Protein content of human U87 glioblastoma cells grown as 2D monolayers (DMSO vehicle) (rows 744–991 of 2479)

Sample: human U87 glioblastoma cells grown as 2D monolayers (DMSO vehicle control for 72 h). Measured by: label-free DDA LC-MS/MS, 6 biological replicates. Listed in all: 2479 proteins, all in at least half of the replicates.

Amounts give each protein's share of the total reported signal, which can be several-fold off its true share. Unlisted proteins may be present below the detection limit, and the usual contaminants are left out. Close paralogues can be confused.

• HNRNPUL1 (Heterogeneous nuclear ribonucleoprotein U-like protein 1) [Q9BUJ2]: 0.019%
• TK2 (Thymidine kinase 2, mitochondrial) [O00142]: 0.019%
• RAP1B (Ras-related protein Rap-1b) [P61224]: 0.019%
• GYG1 (Glycogenin-1) [P46976]: 0.019%
• THOC2 (THO complex subunit 2) [Q8NI27]: 0.019%
• NMT1 (Glycylpeptide N-tetradecanoyltransferase 1) [P30419]: 0.019%
• EIF1AX (Eukaryotic translation initiation factor 1A, X-chromosomal) [P47813]: 0.019%
• CPT1A (Carnitine O-palmitoyltransferase 1, liver isoform) [P50416]: 0.019%
• KRT8 (Keratin, type II cytoskeletal 8) [P05787]: 0.019%
• UFSP2 (Ufm1-specific protease 2) [Q9NUQ7]: 0.019%
• EHD1 (EH domain-containing protein 1) [Q9H4M9]: 0.019%
• PDIA6 (Protein disulfide-isomerase A6) [Q15084]: 0.019%
• RHOG (Rho-related GTP-binding protein RhoG) [P84095]: 0.019%
• PTPN1 (Tyrosine-protein phosphatase non-receptor type 1) [P18031]: 0.019%
• TBRG4 (FAST kinase domain-containing protein 4) [Q969Z0]: 0.019%
• RNH1 (Ribonuclease inhibitor) [P13489]: 0.018%
• NT5E (5'-nucleotidase) [P21589]: 0.018%
• AP2B1 (AP-2 complex subunit beta) [P63010]: 0.018%
• SON (Protein SON) [P18583]: 0.018%
• NAP1L1 (Nucleosome assembly protein 1-like 1) [P55209]: 0.018%
• FHOD1 (FH1/FH2 domain-containing protein 1) [Q9Y613]: 0.018%
• ATP5PO (ATP synthase peripheral stalk subunit OSCP, mitochondrial) [P48047]: 0.018%
• TFAM (Transcription factor A, mitochondrial) [Q00059]: 0.018%
• GNAS (Guanine nucleotide-binding protein G(s) subunit alpha isoforms XLas) [Q5JWF2]: 0.018%
• CLUH (Clustered mitochondria protein homolog) [O75153]: 0.018%
• PRKAR1A (cAMP-dependent protein kinase type I-alpha regulatory subunit) [P10644]: 0.018%
• TRIM25 (E3 ubiquitin/ISG15 ligase TRIM25) [Q14258]: 0.018%
• GTPBP4 (GTP-binding protein 4) [Q9BZE4]: 0.018%
• CA12 (Carbonic anhydrase 12) [O43570]: 0.018%
• LETM1 (Mitochondrial proton/calcium exchanger protein) [O95202]: 0.018%
• GSPT1 (Eukaryotic peptide chain release factor GTP-binding subunit ERF3A) [P15170]: 0.018%
• CAV1 (Caveolin-1) [Q03135]: 0.018%
• SCCPDH (Saccharopine dehydrogenase-like oxidoreductase) [Q8NBX0]: 0.018%
• SEC61B (Protein transport protein Sec61 subunit beta) [P60468]: 0.018%
• PARK7 (Parkinson disease protein 7) [Q99497]: 0.018%
• IRF3 (Interferon regulatory factor 3) [Q14653]: 0.018%
• VPS13A (Intermembrane lipid transfer protein VPS13A) [Q96RL7]: 0.018%
• NEDD4 (E3 ubiquitin-protein ligase NEDD4) [P46934]: 0.018%
• PTGES (Prostaglandin E synthase) [O14684]: 0.018%
• COX4I1 (Cytochrome c oxidase subunit 4 isoform 1, mitochondrial) [P13073]: 0.018%
• BRIX1 (Ribosome biogenesis protein BRX1 homolog) [Q8TDN6]: 0.018%
• ACADVL (Very long-chain specific acyl-CoA dehydrogenase, mitochondrial) [P49748]: 0.018%
• KRT7 (Keratin, type II cytoskeletal 7) [P08729]: 0.018%
• CDIPT (CDP-diacylglycerol--inositol 3-phosphatidyltransferase) [O14735]: 0.018%
• SMC1A (Structural maintenance of chromosomes protein 1A) [Q14683]: 0.018%
• PARP1 (Poly [ADP-ribose] polymerase 1) [P09874]: 0.018%
• PSMD8 (26S proteasome non-ATPase regulatory subunit 8) [P48556]: 0.018%
• DDX20 (Probable ATP-dependent RNA helicase DDX20) [Q9UHI6]: 0.017%
• CD9 (CD9 antigen) [P21926]: 0.017%
• EFTUD2 (116 kDa U5 small nuclear ribonucleoprotein component) [Q15029]: 0.017%
• ANO10 (Anoctamin-10) [Q9NW15]: 0.017%
• HSPA4 (Heat shock 70 kDa protein 4) [P34932]: 0.017%
• PRKAR2A (cAMP-dependent protein kinase type II-alpha regulatory subunit) [P13861]: 0.017%
• CD55 (Complement decay-accelerating factor) [P08174]: 0.017%
• ARF4 (ADP-ribosylation factor 4) [P18085]: 0.017%
• TMEM205 (Transmembrane protein 205) [Q6UW68]: 0.017%
• SDHA (Succinate dehydrogenase [ubiquinone] flavoprotein subunit, mitochondrial) [P31040]: 0.017%
• SSRP1 (FACT complex subunit SSRP1) [Q08945]: 0.017%
• THOP1 (Thimet oligopeptidase) [P52888]: 0.017%
• MYO1B (Unconventional myosin-Ib) [O43795]: 0.017%
• PI4KA (Phosphatidylinositol 4-kinase alpha) [P42356]: 0.017%
• GDF15 (Growth/differentiation factor 15) [Q99988]: 0.017%
• LMAN2 (Vesicular integral-membrane protein VIP36) [Q12907]: 0.017%
• TM9SF3 (Transmembrane 9 superfamily member 3) [Q9HD45]: 0.017%
• SPCS3 (Signal peptidase complex subunit 3) [P61009]: 0.017%
• CHD4 (Chromodomain-helicase-DNA-binding protein 4) [Q14839]: 0.017%
• GYS1 (Glycogen [starch] synthase, muscle) [P13807]: 0.017%
• NDUFS3 (NADH dehydrogenase [ubiquinone] iron-sulfur protein 3, mitochondrial) [O75489]: 0.017%
• NOC3L (Nucleolar complex protein 3 homolog) [Q8WTT2]: 0.017%
• MYLK (Myosin light chain kinase, smooth muscle) [Q15746]: 0.016%
• COLGALT1 (Procollagen galactosyltransferase 1) [Q8NBJ5]: 0.016%
• VMP1 (Vacuole membrane protein 1) [Q96GC9]: 0.016%
• MMP2 (72 kDa type IV collagenase) [P08253]: 0.016%
• MOB1B (MOB kinase activator 1B) [Q7L9L4]: 0.016%
• GART (Trifunctional purine biosynthetic protein adenosine-3) [P22102]: 0.016%
• APMAP (Adipocyte plasma membrane-associated protein) [Q9HDC9]: 0.016%
• PSMD7 (26S proteasome non-ATPase regulatory subunit 7) [P51665]: 0.016%
• AARS1 (Alanine--tRNA ligase, cytoplasmic) [P49588]: 0.016%
• NT5DC1 (5'-nucleotidase domain-containing protein 1) [Q5TFE4]: 0.016%
• NUCB1 (Nucleobindin-1) [Q02818]: 0.016%
• BSG (Basigin) [P35613]: 0.016%
• GAPVD1 (GTPase-activating protein and VPS9 domain-containing protein 1) [Q14C86]: 0.016%
• ARCN1 (Coatomer subunit delta) [P48444]: 0.016%
• MACROH2A1 (Core histone macro-H2A.1) [O75367]: 0.016%
• NEK9 (Serine/threonine-protein kinase Nek9) [Q8TD19]: 0.016%
• SLC31A1 (High affinity copper uptake protein 1) [O15431]: 0.016%
• EIF3J (Eukaryotic translation initiation factor 3 subunit J) [O75822]: 0.016%
• UBA2 (SUMO-activating enzyme subunit 2) [Q9UBT2]: 0.016%
• TUBB3 (Tubulin beta-3 chain) [Q13509]: 0.016%
• MAP1A (Microtubule-associated protein 1A) [P78559]: 0.016%
• PTBP1 (Polypyrimidine tract-binding protein 1) [P26599]: 0.016%
• LSS (Lanosterol synthase) [P48449]: 0.016%
• CARS2 (Probable cysteine--tRNA ligase, mitochondrial) [Q9HA77]: 0.016%
• POLR1B (DNA-directed RNA polymerase I subunit RPA2) [Q9H9Y6]: 0.016%
• MCM5 (DNA replication licensing factor MCM5) [P33992]: 0.016%
• DNAJC13 (DnaJ homolog subfamily C member 13) [O75165]: 0.015%
• CSDE1 (Cold shock domain-containing protein E1) [O75534]: 0.015%
• CARS1 (Cysteine--tRNA ligase, cytoplasmic) [P49589]: 0.015%
• EXOC8 (Exocyst complex component 8) [Q8IYI6]: 0.015%
• NAT10 (RNA cytidine acetyltransferase) [Q9H0A0]: 0.015%
• EIF2B1 (Translation initiation factor eIF2B subunit alpha) [Q14232]: 0.015%
• DDX56 (Probable ATP-dependent RNA helicase DDX56) [Q9NY93]: 0.015%
• SLC35B2 (Adenosine 3'-phospho 5'-phosphosulfate transporter 1) [Q8TB61]: 0.015%
• MRPL48 (Large ribosomal subunit protein mL48) [Q96GC5]: 0.015%, detected in 4 of 6
• SEC13 (Protein SEC13 homolog) [P55735]: 0.015%
• CMBL (Carboxymethylenebutenolidase homolog) [Q96DG6]: 0.015%
• SLC15A4 (Solute carrier family 15 member 4) [Q8N697]: 0.015%
• TBCA (Tubulin-specific chaperone A) [O75347]: 0.015%
• WASHC5 (WASH complex subunit 5) [Q12768]: 0.015%
• CPS1 (Carbamoyl-phosphate synthase [ammonia], mitochondrial) [P31327]: 0.015%
• ERP29 (Endoplasmic reticulum resident protein 29) [P30040]: 0.015%
• GSTP1 (Glutathione S-transferase P) [P09211]: 0.015%
• RBBP7 (Histone-binding protein RBBP7) [Q16576]: 0.015%
• SCARB2 (Lysosome membrane protein 2) [Q14108]: 0.015%
• ARL6IP1 (ADP-ribosylation factor-like protein 6-interacting protein 1) [Q15041]: 0.015%
• H2BC12 (Histone H2B type 1-K) [O60814]: 0.015%
• SKP1 (S-phase kinase-associated protein 1) [P63208]: 0.015%
• CUL4B (Cullin-4B) [Q13620]: 0.015%
• PPP6C (Serine/threonine-protein phosphatase 6 catalytic subunit) [O00743]: 0.015%
• ERO1A (ERO1-like protein alpha) [Q96HE7]: 0.015%
• CIP2A (Protein CIP2A) [Q8TCG1]: 0.015%
• ENO2 (Gamma-enolase) [P09104]: 0.015%
• HSPE1 (10 kDa heat shock protein, mitochondrial) [P61604]: 0.015%
• APOBEC3C (DNA dC->dU-editing enzyme APOBEC-3C) [Q9NRW3]: 0.015%
• OTUB1 (Ubiquitin thioesterase OTUB1) [Q96FW1]: 0.015%
• STX12 (Syntaxin-12) [Q86Y82]: 0.015%
• TPM1 (Tropomyosin alpha-1 chain) [P09493]: 0.015%
• CCDC6 (Coiled-coil domain-containing protein 6) [Q16204]: 0.015%
• ATP2B1 (Plasma membrane calcium-transporting ATPase 1) [P20020]: 0.015%
• MYO5A (Unconventional myosin-Va) [Q9Y4I1]: 0.015%
• SNX8 (Sorting nexin-8) [Q9Y5X2]: 0.015%
• IDH3A (Isocitrate dehydrogenase [NAD] subunit alpha, mitochondrial) [P50213]: 0.014%
• CHMP2A (Charged multivesicular body protein 2a) [O43633]: 0.014%
• MAGOH (Protein mago nashi homolog) [P61326]: 0.014%
• PSMG2 (Proteasome assembly chaperone 2) [Q969U7]: 0.014%
• JUP (Junction plakoglobin) [P14923]: 0.014%
• HNRNPA2B1 (Heterogeneous nuclear ribonucleoproteins A2/B1) [P22626]: 0.014%
• MCM6 (DNA replication licensing factor MCM6) [Q14566]: 0.014%
• CHST14 (Carbohydrate sulfotransferase 14) [Q8NCH0]: 0.014%
• PSMB5 (Proteasome subunit beta type-5) [P28074]: 0.014%
• HSD17B4 (Peroxisomal multifunctional enzyme type 2) [P51659]: 0.014%
• NUDT5 (ADP-sugar pyrophosphatase) [Q9UKK9]: 0.014%
• OLA1 (Obg-like ATPase 1) [Q9NTK5]: 0.014%
• MTCH1 (Mitochondrial carrier homolog 1) [Q9NZJ7]: 0.014%
• RRP12 (RRP12-like protein) [Q5JTH9]: 0.014%
• OXCT1 (Succinyl-CoA:3-ketoacid coenzyme A transferase 1, mitochondrial) [P55809]: 0.014%
• CERS2 (Ceramide synthase 2) [Q96G23]: 0.014%
• PDHB (Pyruvate dehydrogenase E1 component subunit beta, mitochondrial) [P11177]: 0.014%
• DDX6 (Probable ATP-dependent RNA helicase DDX6) [P26196]: 0.014%
• VKORC1L1 (Vitamin K epoxide reductase complex subunit 1-like protein 1) [Q8N0U8]: 0.014%
• SNRPA (U1 small nuclear ribonucleoprotein A) [P09012]: 0.014%
• POLR2B (DNA-directed RNA polymerase II subunit RPB2) [P30876]: 0.014%
• SUMO2 (Small ubiquitin-related modifier 2) [P61956]: 0.014%
• RNPEP (Aminopeptidase B) [Q9H4A4]: 0.014%
• EPB41L1 (Band 4.1-like protein 1) [Q9H4G0]: 0.014%
• LRBA (Lipopolysaccharide-responsive and beige-like anchor protein) [P50851]: 0.014%
• HLA-C (HLA class I histocompatibility antigen, C alpha chain) [P10321]: 0.014%
• SCAMP2 (Secretory carrier-associated membrane protein 2) [O15127]: 0.014%
• IFIT1 (Antiviral innate immune response effector IFIT1) [P09914]: 0.014%
• TMEM119 (Transmembrane protein 119) [Q4V9L6]: 0.014%
• GOLGB1 (Golgin subfamily B member 1) [Q14789]: 0.014%
• COL12A1 (Collagen alpha-1(XII) chain) [Q99715]: 0.014%
• DIABLO (Diablo IAP-binding mitochondrial protein) [Q9NR28]: 0.014%
• CYLD (Ubiquitin carboxyl-terminal hydrolase CYLD) [Q9NQC7]: 0.014%
• ATP5F1E (ATP synthase F(1) complex subunit epsilon, mitochondrial) [P56381]: 0.013%
• XAB2 (Pre-mRNA-splicing factor SYF1) [Q9HCS7]: 0.013%
• ALDH7A1 (Alpha-aminoadipic semialdehyde dehydrogenase) [P49419]: 0.013%
• CNP (2',3'-cyclic-nucleotide 3'-phosphodiesterase) [P09543]: 0.013%
• NBAS (NBAS subunit of NRZ tethering complex) [A2RRP1]: 0.013%
• MAGED4 (Melanoma-associated antigen D4) [Q96JG8]: 0.013%, detected in 4 of 6
• XPOT (Exportin-T) [O43592]: 0.013%
• WDR3 (WD repeat-containing protein 3) [Q9UNX4]: 0.013%
• SLTM (SAFB-like transcription modulator) [Q9NWH9]: 0.013%
• UQCRB (Cytochrome b-c1 complex subunit 7) [P14927]: 0.013%
• SGPL1 (Sphingosine-1-phosphate lyase 1) [O95470]: 0.013%
• FAH (Fumarylacetoacetase) [P16930]: 0.013%
• SRRT (Serrate RNA effector molecule homolog) [Q9BXP5]: 0.013%
• U2SURP (U2 snRNP-associated SURP motif-containing protein) [O15042]: 0.013%
• SRSF10 (Serine/arginine-rich splicing factor 10) [O75494]: 0.013%
• SLC39A7 (Zinc transporter SLC39A7) [Q92504]: 0.013%
• RRAS (Ras-related protein R-Ras) [P10301]: 0.013%
• HNRNPR (Heterogeneous nuclear ribonucleoprotein R) [O43390]: 0.013%
• VCL (Vinculin) [P18206]: 0.013%
• ACTBL2 (Beta-actin-like protein 2) [Q562R1]: 0.013%
• CPSF7 (Cleavage and polyadenylation specificity factor subunit 7) [Q8N684]: 0.013%
• SSR3 (Translocon-associated protein subunit gamma) [Q9UNL2]: 0.013%
• RAB3GAP2 (Rab3 GTPase-activating protein non-catalytic subunit) [Q9H2M9]: 0.013%
• MCM3 (DNA replication licensing factor MCM3) [P25205]: 0.013%
• RO60 (RNA-binding protein RO60) [P10155]: 0.013%
• LGALS3BP (Galectin-3-binding protein) [Q08380]: 0.013%
• TMEM11 (Transmembrane protein 11, mitochondrial) [P17152]: 0.013%
• SRI (Sorcin) [P30626]: 0.013%
• MACF1 (Microtubule-actin cross-linking factor 1, isoforms 1/2/3/4/5) [Q9UPN3]: 0.013%
• MCM4 (DNA replication licensing factor MCM4) [P33991]: 0.013%
• SRGN (Serglycin) [P10124]: 0.013%
• KPNA6 (Importin subunit alpha-7) [O60684]: 0.013%
• SEC24C (Protein transport protein Sec24C) [P53992]: 0.013%
• MAP4 (Microtubule-associated protein 4) [P27816]: 0.013%
• THRAP3 (Thyroid hormone receptor-associated protein 3) [Q9Y2W1]: 0.013%
• SUPT16H (FACT complex subunit SPT16) [Q9Y5B9]: 0.013%
• PHGDH (D-3-phosphoglycerate dehydrogenase) [O43175]: 0.012%
• RPL27 (Large ribosomal subunit protein eL27) [P61353]: 0.012%
• PFKM (ATP-dependent 6-phosphofructokinase, muscle type) [P08237]: 0.012%
• DKC1 (H/ACA ribonucleoprotein complex subunit DKC1) [O60832]: 0.012%
• EHD2 (EH domain-containing protein 2) [Q9NZN4]: 0.012%
• TAPBP (Tapasin) [O15533]: 0.012%
• ITPR1 (Inositol 1,4,5-trisphosphate-gated calcium channel ITPR1) [Q14643]: 0.012%
• TUBB (Tubulin beta chain) [P07437]: 0.012%
• RAC1 (Ras-related C3 botulinum toxin substrate 1) [P63000]: 0.012%
• RAVER1 (Ribonucleoprotein PTB-binding 1) [Q8IY67]: 0.012%
• QPCTL (Glutaminyl-peptide cyclotransferase-like protein) [Q9NXS2]: 0.012%
• CSTF3 (Cleavage stimulation factor subunit 3) [Q12996]: 0.012%
• DTYMK (Thymidylate kinase) [P23919]: 0.012%
• RIC8A (Chaperone Ric-8A) [Q9NPQ8]: 0.012%
• DOCK10 (Dedicator of cytokinesis protein 10) [Q96BY6]: 0.012%
• FAM50A (Protein FAM50A) [Q14320]: 0.012%
• LUC7L3 (Luc7-like protein 3) [O95232]: 0.012%
• CNDP2 (Cytosolic non-specific dipeptidase) [Q96KP4]: 0.012%
• PYM1 (Partner of Y14 and mago) [Q9BRP8]: 0.012%
• GLS (Glutaminase kidney isoform, mitochondrial) [O94925]: 0.012%
• CTSA (Lysosomal protective protein) [P10619]: 0.012%
• GRK2 (Beta-adrenergic receptor kinase 1) [P25098]: 0.012%
• SNW1 (SNW domain-containing protein 1) [Q13573]: 0.012%, detected in 5 of 6
• NDUFS2 (NADH dehydrogenase [ubiquinone] iron-sulfur protein 2, mitochondrial) [O75306]: 0.012%
• PEA15 (Astrocytic phosphoprotein PEA-15) [Q15121]: 0.012%
• VPS13C (Intermembrane lipid transfer protein VPS13C) [Q709C8]: 0.012%
• YIPF6 (Protein YIPF6) [Q96EC8]: 0.012%
• MYO18A (Unconventional myosin-XVIIIa) [Q92614]: 0.012%
• DARS1 (Aspartate--tRNA ligase, cytoplasmic) [P14868]: 0.012%
• USO1 (General vesicular transport factor p115) [O60763]: 0.012%
• CAPZB (F-actin-capping protein subunit beta) [P47756]: 0.012%
• DNAJB11 (DnaJ homolog subfamily B member 11) [Q9UBS4]: 0.012%
• SNRPD1 (Small nuclear ribonucleoprotein Sm D1) [P62314]: 0.012%
• RALY (RNA-binding protein Raly) [Q9UKM9]: 0.012%
• ACO2 (Aconitate hydratase, mitochondrial) [Q99798]: 0.012%
• MRPL47 (Large ribosomal subunit protein uL29m) [Q9HD33]: 0.012%
• NUP188 (Nucleoporin NUP188) [Q5SRE5]: 0.012%
• PEF1 (Peflin) [Q9UBV8]: 0.011%
• TSPO (Translocator protein) [P30536]: 0.011%
• ABCC1 (Multidrug resistance-associated protein 1) [P33527]: 0.011%
• ANP32B (Acidic leucine-rich nuclear phosphoprotein 32 family member B) [Q92688]: 0.011%
• UFL1 (E3 UFM1-protein ligase 1) [O94874]: 0.011%
• ATP5F1C (ATP synthase F(1) complex subunit gamma, mitochondrial) [P36542]: 0.011%
• NUMA1 (Nuclear mitotic apparatus protein 1) [Q14980]: 0.011%
• NUP107 (Nuclear pore complex protein Nup107) [P57740]: 0.011%
• CKAP4 (Cytoskeleton-associated protein 4) [Q07065]: 0.011%
• RPL22L1 (Ribosomal protein eL22-like) [Q6P5R6]: 0.011%
• PLTP (Phospholipid transfer protein) [P55058]: 0.011%